Homo sapiens BNC1 Zinc finger protein basonuclin-1

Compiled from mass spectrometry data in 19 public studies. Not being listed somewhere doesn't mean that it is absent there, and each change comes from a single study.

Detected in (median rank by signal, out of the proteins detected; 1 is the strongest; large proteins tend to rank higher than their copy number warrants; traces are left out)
• iPSC-derived retinal pigment epithelium: #3100 of 7600 (1 study)
• N/TERT-1 keratinocytes: #3100 of 6900 (1 study)
• HaCaT cells: #3800 of 8400 (1 study)
• head and neck squamous cell carcinoma tumor: #4100 of 9200 (1 study)
• cultured breast cell line: #3700 of 6900 (1 study)
• HBEC3-KT cells: #3100 of 4600 (1 study)
• urothelial cells (Homo sapiens with BK polyomavirus): #4000 of 7500 (1 study)
• urothelial cells: #4200 of 7500 (1 study)
• fibroblasts: #5200 of 7600 (1 study)
• renal proximal tubular epithelial cells: #5200 of 7500 (1 study)
• renal proximal tubular epithelial cells (Homo sapiens with BK polyomavirus): #5200 of 7500 (1 study)
• HT-1080 cells: #6100 of 8900 (1 study)

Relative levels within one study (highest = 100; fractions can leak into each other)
• SUM149PT cells 100, HCC38 cells 38, BT-20 cells 34, HCC1143 cells 30, down to T47D cells 16

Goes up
• human HMC3 microglial cells; narciclasine (24 h) vs DMSO: 1.8x (n=3)
• human HMC3 microglial cells; Torin2 (24 h) vs DMSO: 1.6x (n=3)
• human HT-1080 cells; NCGC-6782 (1 µM, 24 h) vs DMSO: 5x (n=4)
• laser-microdissected inner epidermis (excluding stratum corneum) of human skin biopsies; lesional vs non-lesional skin of psoriasis patients: quantified only in lesional (n=8)
• human JMSU1 bladder cancer cells; erdafitinib-resistant vs parental: 3.2x (n=3)
• human induced pluripotent stem cell-derived retinal pigment epithelium monolayers; 48 h after enzymatic dissociation vs undissociated monolayer: 1.5x (n=3)

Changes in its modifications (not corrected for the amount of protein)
• S338 phosphorylation (Q01954): human HaCaT cells; 10% serum (10 min) vs untreated: 3.2x lower (n=4)
• S338 phosphorylation (Q01954): human RPE1 epithelial cells; DYRK1B-SFB overexpression (doxycycline, 36 h) vs DYRK1B control line: 1.8x lower (n=2)
• S338 phosphorylation (Q01954): human RPE-1 retinal pigment epithelial cells; DYRK1A(WT)-SFB overexpression vs parental: 1.3x higher (n=4)
• S429 phosphorylation (Q01954): human HaCaT cells; 10% serum (10 min) vs untreated: 12x higher (n=4)
• S989 phosphorylation (Q01954): human JMSU1 bladder cancer cells; erdafitinib-resistant vs parental: 4.3x higher (n=3)
• S989 phosphorylation (Q01954): human T24 bladder cancer cells; hypoxia and glucose deprivation vs normoxia and glucose-replete: 1.8x higher (n=3)